Title: Homo sapiens CPNE5 (Copine-5)

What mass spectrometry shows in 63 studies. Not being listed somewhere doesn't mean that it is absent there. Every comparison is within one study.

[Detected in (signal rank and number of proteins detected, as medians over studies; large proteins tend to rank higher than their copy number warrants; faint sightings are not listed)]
• middle temporal gyrus; rank 450 of 3200 (1 study)
• premotor cortex; rank 580 of 3700 (1 study)
• RPMI 8226 cells; rank 410 of 1600 (1 study)
• appendix; rank 480 of 2000 (1 study)
• sensorimotor cortex; rank 650 of 3200 (1 study)
• cerebral cortex; rank 850 of 5500 (5 studies, 480 to 1500)
• frontal cortex; rank 740 of 3900 (4 studies, 460 to 940)
• prefrontal cortex; rank 940 of 5100 (2 studies, 910 to 970)
• substantia nigra; rank 940 of 4800 (3 studies, 470 to 1600)
• medulla oblongata; rank 820 of 2900 (1 study)
• parietal cortex; rank 930 of 3700 (1 study)
• adrenal gland; rank 930 of 3600 (1 study)
• heart; rank 1100 of 4200 (3 studies, 930 to 1800)
• occipital cortex; rank 1100 of 3800 (1 study)
• seminal vesicle; rank 760 of 1800 (1 study)
• thyroid; rank 850 of 2200 (1 study)
• brain; rank 1300 of 4700 (5 studies, 170 to 1600)
• tonsil; rank 970 of 2200 (1 study)
• temporal lobe; rank 1300 of 3800 (1 study)
• amygdala; rank 890 of 1700 (1 study)
• white matter; rank 1600 of 5200 (2 studies, 1100 to 2100)
• prostate; rank 1100 of 2500 (1 study)
• glioblastoma; rank 2100 of 8300 (2 studies, 1300 to 2900)
• pheochromocytoma cells; rank 1400 of 3600 (1 study)
• hippocampus; rank 1600 of 4200 (3 studies, 1200 to 3600)
• temporal cortex; rank 1700 of 4800 (2 studies, 1000 to 2500)
• entorhinal cortex; rank 1800 of 4800 (1 study)
• endometrium; rank 1700 of 4000 (1 study)
• placenta; rank 1300 of 2500 (1 study)
• motor cortex; rank 1600 of 3000 (1 study)
• perirhinal cortex; rank 2000 of 4900 (1 study)
• anus; rank 1600 of 2600 (1 study)
• stem cell-derived cardiomyocyte aggregates; rank 2100 of 4000 (1 study)
• hippocampal graft (Homo sapiens with Mus musculus); rank 3000 of 7600 (1 study)
• dorsolateral prefrontal cortex; rank 1900 of 2800 (1 study)
• cardiac organoids; rank 2800 of 5100 (2 studies, 1500 to 4100)
• iPSC-derived cardioids; rank 2800 of 4600 (1 study)
• urothelial tumor cells; rank 2500 of 3700 (1 study)
• cerebral organoids; rank 3400 of 6100 (1 study)
• high-grade glioma; rank 3200 of 4600 (1 study)
• myocardium; rank 3600 of 6000 (1 study)
• CA1 region of hippocampus; rank 3500 of 5300 (1 study)
• dentate gyrus; rank 3400 of 4900 (1 study)
• heart left ventricle; rank 4100 of 6800 (2 studies, 3600 to 4500)
• cortical organoids; rank 4000 of 6100 (1 study)
• differentiated neural progenitor cells; rank 4000 of 5900 (1 study)
• midbrain organoids; rank 4300 of 6300 (1 study)
• THP-1 macrophages (Homo sapiens with Vaccinia virus); rank 4900 of 7200 (1 study)
• blood outgrowth endothelial cells; rank 5300 of 8300 (1 study)
• endothelial colony forming cells; rank 5500 of 8300 (1 study)
• HUVEC; rank 5600 of 8500 (1 study)

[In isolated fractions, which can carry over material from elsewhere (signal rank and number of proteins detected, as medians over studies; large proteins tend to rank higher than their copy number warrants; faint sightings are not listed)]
• brain, extracellular vesicles; rank 220 of 2400 (2 studies, 200 to 240)
• white matter, extracellular vesicles; rank 400 of 3500 (1 study)
• cerebral cortex, synaptoneurosomes; rank 700 of 5400 (1 study)
• urine, extracellular vesicles; rank 400 of 1500 (1 study)
• angular gyrus, Sarkosyl-soluble fraction; rank 660 of 4000 (1 study)
• brain white matter, myelin; rank 1100 of 4600 (1 study)
• angular gyrus, sarkosyl-insoluble fraction; rank 1700 of 7500 (1 study)

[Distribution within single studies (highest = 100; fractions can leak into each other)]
• autonomic ganglia cancer cell lines 100, kidney cancer cell lines 93, liver cancer cell lines 77, pancreas cancer cell lines 73, down to large intestine cancer cell lines 18

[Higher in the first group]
• 10-week cortical organoids differentiated from human induced pluripotent stem cells vs human induced pluripotent stem cells (UCLiOO017-A-1 line); cortical organoids (IDMA medium) vs undifferentiated iPSCs: quantified only in IDMA organoid (n=3)
• human iPSC-derived cardiomyocytes; day 60 vs day 5 of maturation, wild type: 27× (n=3)
• human iPSC-derived cardiomyocytes; day 60 vs day 5 of maturation, cTnC D65A mutant: 15× (n=3)
• human iPSC-derived endothelial cells vs human induced pluripotent stem cells; iPSC-derived endothelial cells (day 21) vs undifferentiated iPSCs: quantified only in iEC (n=3)
• human ReNcell neural stem cells differentiated into neurons; day 8 vs day 0 of neuronal induction, 2D culture: 2.7× (n=2)
• human ReNcell neural stem cells differentiated into neurons; day 18 vs day 0 of neuronal induction, 2D culture: 4.3× (n=2)
• PMA-differentiated human THP-1 macrophages; MVA infection (12 h) vs mock-infected (12 h): 1.3× (n=2)
• PMA-differentiated human THP-1 macrophages; MVA infection with cytosine arabinoside (12 h) vs mock-infected (12 h): 1.3× (n=2)

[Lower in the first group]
• human ReNcell neural stem cells differentiated into neurons; day 3 vs day 0 of neuronal induction, 3D culture: 1.6× (n=2)

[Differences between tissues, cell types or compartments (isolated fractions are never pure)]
• extracellular vesicles isolated by density gradient from postmortem brain tissue of individuals with Alzheimer's disease; density fraction 4 (endo-lysosomal-enriched EVs) vs fraction 1 (plasma membrane-enriched EVs): 2.9× lower (n=8)
• extracellular vesicles isolated by density gradient from postmortem brain tissue of individuals with Alzheimer's disease; density fraction 8 vs fraction 1: 4.5× lower (n=5)
• cortical brain tissue of healthy adult humans; isolated cerebral vessels vs bulk cortical tissue: 4.1× lower (n=4)
• laser-microdissected formalin-fixed post-mortem human brain tissue; white matter vs cortex in control brain: 3.7× lower (n=3)

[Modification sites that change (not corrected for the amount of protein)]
• K102 ubiquitylation (GlyGly on lysine) (Q9HCH3): left atrial appendage tissue of patients undergoing cardiac valve surgery; atrial fibrillation vs sinus rhythm: 4.1× higher (n=3)